## Rattus norvegicus Aimp2 – Aminoacyl tRNA synthase complex-interacting multifunctional protein 2 [Q32PX2]

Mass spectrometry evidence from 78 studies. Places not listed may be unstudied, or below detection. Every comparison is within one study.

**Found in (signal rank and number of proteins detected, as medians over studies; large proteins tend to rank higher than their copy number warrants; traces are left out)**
• INS-1 cells — no. 760 of 5000 (1 study)
• RCS cells — no. 620 of 3400 (1 study)
• spermatids — no. 730 of 4200 (1 study)
• cultured neuronal cells — no. 880 of 6300 (1 study)
• spermatocytes — no. 840 of 4300 (1 study)
• astrocytes — no. 780 of 3700 (1 study)
• cardiomyocytes — no. 800 of 3000 (3 studies, 700 to 1400)
• NR8383 cells — no. 900 of 3700 (2 studies, 620 to 1200)
• PC12 cells — no. 950 of 3600 (3 studies, 540 to 1200)
• cardiac fibroblasts — no. 850 of 2800 (1 study)
• bone marrow mesenchymal stromal cells — no. 1400 of 7300 (1 study)
• thymus — no. 1000 of 3800 (1 study)
• INS-1E cells — no. 1400 of 6300 (2 studies, 1300 to 1500)
• INS-1 832/13 cells — no. 1000 of 3200 (1 study)
• NR8383 macrophages — no. 670 of 1300 (1 study)
• frontal cortex — no. 1500 of 6700 (1 study)
• ovary — no. 930 of 2400 (1 study)
• Sertoli cells — no. 1300 of 4400 (1 study)
• heart primordium — no. 1700 of 7200 (1 study)
• cortical neurons — no. 1200 of 3300 (2 studies, 1000 to 1400)
• submandibular gland — no. 1500 of 4700 (1 study)
• primitive heart tube — no. 1800 of 7100 (1 study)
• R28 cells — no. 1400 of 4200 (1 study)
• testis — no. 1300 of 3000 (4 studies, 1100 to 1500)
• cochlea — no. 1000 of 2000 (1 study)
• medial prefrontal cortex — no. 1600 of 4500 (1 study)
• left ventricle — no. 1700 of 5400 (1 study)
• right ventricle — no. 1700 of 5300 (1 study)
• left atrium — no. 1800 of 5600 (1 study)
• spinal cord — no. 1800 of 5500 (4 studies, 1500 to 4900)
• liver — no. 1400 of 3300 (10 studies, middle half 1100 to 1700)
• lung — no. 1800 of 5100 (3 studies, 1500 to 2500)
• brain — no. 1400 of 3300 (3 studies, 830 to 1900)
• heart ventricle — no. 1100 of 2100 (1 study)
• right atrium — no. 1900 of 5700 (1 study)
• heart — no. 1800 of 4300 (8 studies, middle half 1200 to 1900)
• spleen — no. 1400 of 2600 (1 study)
• hippocampus — no. 2100 of 5600 (5 studies, 1800 to 2500)
• neurointermediate lobe of pituitary — no. 2400 of 7400 (2 studies, 1600 to 3200)
• glomerulus — no. 2300 of 6200 (1 study)
• primary hepatocytes — no. 1400 of 2200 (1 study)
• cardiomyocyte-neuron co-culture — no. 1500 of 2500 (1 study)
• cerebral cortex — no. 1900 of 3900 (1 study)
• heart left ventricle — no. 1800 of 3300 (2 studies, 1600 to 2000)
• lateral septum — no. 1900 of 3800 (1 study)
• kidney tubules — no. 2400 of 5900 (1 study)
• oligodendrocyte precursor cells — no. 1900 of 3400 (1 study)
• kidney — no. 2100 of 4000 (4 studies, 1700 to 2600)
• atrial cardiomyocytes — no. 2200 of 4400 (1 study)
• skeletal muscle — no. 2000 of 3400 (1 study)
• neocortex — no. 2200 of 3300 (1 study)
• medial amygdala — no. 2600 of 4500 (1 study)
• nucleus accumbens — no. 3000 of 5900 (2 studies, 1700 to 4300)
• trigeminal ganglion — no. 3200 of 4800 (1 study)

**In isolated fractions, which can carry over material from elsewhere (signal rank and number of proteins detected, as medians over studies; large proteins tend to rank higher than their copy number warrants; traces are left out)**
• INS-1E cells, cytoplasm — no. 660 of 6800 (1 study)
• liver, microsomes — no. 610 of 5400 (1 study)
• frontal cortex, synaptosomes — no. 1900 of 6700 (1 study)

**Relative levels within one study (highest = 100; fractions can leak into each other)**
• testis 100, skeletal muscle 52, kidney 49, lung 42
• tumor cell spheroids 100, angiotumoroids 84, microvascular fragment spheroids 49
• fractions of INS-1E cells: cytoplasm 100, whole 28, membranes 9, nucleus 4

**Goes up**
• angiotumoroids of primary rat breast tumor cells co-cultured with adipose-derived microvascular fragments in low-attachment culture vs spheroids of rat adipose-derived microvascular fragments grown in low-attachment culture | angiotumoroid (tumor cells plus microvascular fragments) vs microvascular fragment spheroid | 1.6-fold (n=4)

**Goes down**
• rat PC12 cells (total cell lysate) | ATG5 knockout vs wild type | 1.9-fold (n=3)

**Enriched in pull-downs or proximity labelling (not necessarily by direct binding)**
• anti-AKAP2 immunoprecipitations from primary rat cardiac fibroblasts | AKAP2 immunoprecipitation vs control IgG | 2.8-fold (n=3)

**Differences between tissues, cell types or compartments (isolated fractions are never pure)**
• Rattus norvegicus INS-1E cells | cytoplasm vs total lysate | 2.7-fold higher (n=3)
• Rattus norvegicus INS-1E cells | membrane fraction vs total lysate | 3.8-fold lower (n=3)
• Rattus norvegicus INS-1E cells | nucleus vs total lysate | 7.9-fold lower (n=3)
• Rattus norvegicus | testis vs liver, both fresh frozen | 2.3-fold higher (n=4)
• Rattus norvegicus | testis vs kidney | 2.1-fold higher (n=4)

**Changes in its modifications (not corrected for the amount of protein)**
• S36 phosphorylation (Q32PX2): brain of adult male Sprague-Dawley rats | polymyxin B (1.0 mg/kg, 1 h) vs vehicle | 2-fold higher (n=5)